Os03g0711500 – Coatomer subunit alpha-2, Oryza sativa

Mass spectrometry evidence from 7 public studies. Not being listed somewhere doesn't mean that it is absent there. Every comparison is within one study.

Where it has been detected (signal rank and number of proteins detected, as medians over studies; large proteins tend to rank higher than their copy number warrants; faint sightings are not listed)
- anther	no. 200 of 1700 (1 study)
- leaf	no. 1600 of 5200 (4 studies, 920 to 2000)
- leaf (Oryza sativa with Magnaporthe oryzae)	no. 1100 of 2300 (1 study)
- seed	no. 2000 of 6000 (1 study)
- cultured cells	no. 1200 of 1900 (1 study)
- seedling	no. 2800 of 4200 (1 study)